TLE family member 5 (Tle5), Rattus norvegicus

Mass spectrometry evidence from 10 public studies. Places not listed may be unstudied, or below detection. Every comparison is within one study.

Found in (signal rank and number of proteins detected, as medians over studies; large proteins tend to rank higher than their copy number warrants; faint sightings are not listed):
PC12 cells — rank 1700 of 3900 (1 study)
cerebellum molecular layer — rank 2100 of 5100 (1 study)
cerebellar white matter — rank 2400 of 4900 (1 study)
hippocampus — rank 3700 of 6800 (4 studies, 3000 to 4200)
INS-1E cells — rank 4600 of 10000 (1 study)
heart — rank 3800 of 6500 (2 studies, 3000 to 4600)

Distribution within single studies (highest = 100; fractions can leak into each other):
fractions of INS-1E cells: cytoplasm 100, whole 49, nucleus 28, membranes 22

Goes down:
cryoapplication spinal cord injury site vs intact (15 h) [spinal cord of adult Sprague-Dawley rats]: 1.8x (n=2)

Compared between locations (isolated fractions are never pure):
cytoplasm vs total lysate [Rattus norvegicus INS-1E cells]: 1.6x higher (n=3)
membrane fraction vs total lysate [Rattus norvegicus INS-1E cells]: 2.7x lower (n=3)
nucleus vs total lysate [Rattus norvegicus INS-1E cells]: 1.8x lower (n=3)